EPHX2, Bifunctional epoxide hydrolase 2 in Sus scrofa

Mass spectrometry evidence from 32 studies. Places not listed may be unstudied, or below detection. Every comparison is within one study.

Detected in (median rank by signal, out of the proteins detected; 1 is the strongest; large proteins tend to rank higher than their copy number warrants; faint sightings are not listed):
• kidney	no. 120 of 3300 (1 study)
• anterior pituitary cells	no. 360 of 6400 (1 study)
• granulosa cells	no. 330 of 3700 (2 studies, 130 to 530)
• liver	no. 210 of 1500 (1 study)
• liver	no. 360 of 3700 (2 studies, 150 to 560)
• ileum	no. 360 of 3300 (1 study)
• jejunum	no. 400 of 3500 (1 study)
• bladder urothelium	no. 160 of 490 (1 study)
• stomach pylorus	no. 430 of 3000 (1 study)
• cerebral cortex	no. 680 of 4600 (1 study)
• pituitary gland	no. 920 of 6400 (1 study)
• heart left ventricle	no. 680 of 2400 (2 studies, 440 to 920)
• endometrium	no. 1100 of 5100 (1 study)
• breast	no. 730 of 2200 (1 study)
• left ventricle	no. 1100 of 5000 (1 study)
• vocal fold	no. 640 of 1600 (1 study)
• skeletal muscle	no. 940 of 3000 (1 study)
• heart	no. 720 of 1700 (3 studies, 480 to 950)
• right ventricle	no. 1400 of 5000 (1 study)
• caudate nucleus	no. 1800 of 5100 (1 study)
• distal colon	no. 1500 of 3200 (1 study)
• pancreas	no. 2200 of 6500 (2 studies, 1700 to 2700)
• cecum	no. 1600 of 3500 (1 study)
• lung lower lobe	no. 1600 of 3200 (1 study)
• lung	no. 2000 of 4600 (1 study)
• adenohypophysis	no. 1500 of 2600 (1 study)
• lung	no. 2400 of 6100 (1 study)
• lung upper lobe	no. 1700 of 2900 (1 study)
• stomach fundus	no. 1500 of 2400 (1 study)
• left atrium	no. 2400 of 5200 (1 study)
• right atrium	no. 2500 of 5200 (1 study)
• pancreatic ductal organoids	no. 3300 of 8300 (1 study)
• longissimus dorsi muscle	no. 2800 of 5100 (1 study)

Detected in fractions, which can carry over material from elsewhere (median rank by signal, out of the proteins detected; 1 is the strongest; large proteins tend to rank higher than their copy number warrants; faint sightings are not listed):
• kidney, cytosol	no. 200 of 1600 (1 study)
• liver, cytosol	no. 210 of 1300 (1 study)
• liver, microsomes	no. 300 of 1600 (1 study)

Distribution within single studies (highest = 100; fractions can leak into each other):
• left ventricle 100, right ventricle 62, left atrium 24, right atrium 20

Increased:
• abdominal sepsis with early APRV vs sham laparotomy, in blood plasma of female Yorkshire pigs depleted of abundant proteins, 36 h into the experiment: 13× (n=4)
• postnatal day 28 vs adult, in liver microsomes of Göttingen minipigs: 1.9× (n=4)

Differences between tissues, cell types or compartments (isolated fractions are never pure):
• jejunum vs proximal colon, in gastrointestinal mucus of adult pig: 1.5× higher (n=3)
• left atrium vs left ventricle, in heart tissue biopsies of pigs: 4.1× lower (n=3)
• right atrium vs right ventricle, in heart tissue biopsies of pigs: 3× lower (n=3)